Myofibrillar fraction of mouse gastrocnemius in C26 tumour-induced cancer cachexia versus saline controls

Male CD2F1 mice were injected under the skin with C26 colon carcinoma cells, a standard model of cancer cachexia that causes weight loss and muscle wasting. Controls were injected with saline, and gastrocnemius muscle was collected 10 days later. The urea-solubilized myofibrillar fraction was compared by label-free shotgun proteomics. C26 tumours release inflammatory cytokines such as IL-6, which drive a systemic acute phase response. Acute phase reactants are usually attributed to the liver, but the study found that skeletal muscle itself produces several of them during cachexia.

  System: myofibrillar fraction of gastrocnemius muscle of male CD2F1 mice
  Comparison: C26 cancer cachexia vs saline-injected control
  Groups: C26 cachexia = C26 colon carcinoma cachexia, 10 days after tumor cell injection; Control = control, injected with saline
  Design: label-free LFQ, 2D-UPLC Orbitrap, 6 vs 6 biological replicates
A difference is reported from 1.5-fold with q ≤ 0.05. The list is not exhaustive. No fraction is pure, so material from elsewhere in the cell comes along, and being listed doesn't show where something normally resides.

Of 1073 proteins tested, 19 were higher and 18 lower in “C26 cachexia” than in “Control”.

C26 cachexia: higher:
  Pdk4	22×, 6/6 agree, q=1e-08
  Fgb	13×, 6/6 agree, q=1e-08
  Cfh	9.3×, 6/6 agree, q=7e-06
  Hpx	9×, 6/6 agree, q=8e-07
  Fgg	8.3×, 6/6 agree, q=1e-06
  Fga	5.6×, 6/6 agree, q=4e-10
  C3	4.3×, 6/6 agree, q=2e-08
  Apoe	3.5×, 6/6 agree, q=8e-05
  Fn1	2.4×, 6/6 agree, q=8e-05
  Tcap	2.1×, 6/6 agree, q=8e-07
  Tacc2	1.9×, 6/6 agree, q=0.01
  Cat	1.9×, 6/6 agree, q=0.02
  Glul	1.8×, 5/5 agree, q=0.04
  Thbs4	1.7×, 6/6 agree, q=0.01
  Kng1	1.6×, 6/6 agree, q=0.04

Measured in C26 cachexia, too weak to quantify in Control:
  Serpina3n	6/6 replicates
  Hp	6/6 replicates
  Saa1	6/6 replicates
  Sqstm1	5/6 replicates

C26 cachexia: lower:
  Txlnb	2.3×, 3/3 agree, q=0.0006
  Ckap4	2.3×, 5/5 agree, q=0.04
  Rps2	2.1×, 6/6 agree, q=9e-05
  Serpinf1	2.1×, 6/6 agree, q=0.02
  Apoa4	2×, 6/6 agree, q=6e-06
  Fxr1	1.8×, 6/6 agree, q=0.0006
  Kars1	1.8×, 2/2 agree, q=0.05
  Rps17	1.7×, 6/6 agree, q=0.004
  Smtn	1.6×, 6/6 agree, q=0.01
  Rpl13a	1.6×, 6/6 agree, q=0.008
  Rps24	1.6×, 3/3 agree, q=0.04
  Apoa1	1.5×, 6/6 agree, q=0.002
  Rps7	1.5×, 6/6 agree, q=0.04
  Eprs1	1.5×, 6/6 agree, q=0.0005
  Klhl31	1.5×, 5/5 agree, q=0.008
  Rps10	1.5×, 6/6 agree, q=0.007

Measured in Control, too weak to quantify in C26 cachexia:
  Rps5	6/6 replicates
  Aimp2	6/6 replicates

Acute phase reactants stand out among the increases: haptoglobin, serum amyloid A-1 and Serpina3n are detected only in cachectic muscle, and complement C3, complement factor H, hemopexin and the fibrinogen chains all rise. Part of this signal may come from plasma held in the tissue, because circulating levels of these proteins also rise in cachexia, although apolipoproteins A-I and A-IV fall. However, the study showed increased expression of haptoglobin, Serpina3n, C3 and serum amyloid A-1 in the muscle itself and in cultured myotubes. Pdk4, which limits glucose oxidation, rises strongly, while several ribosomal proteins and tRNA ligases decrease, consistent with reduced protein synthesis capacity in wasting muscle.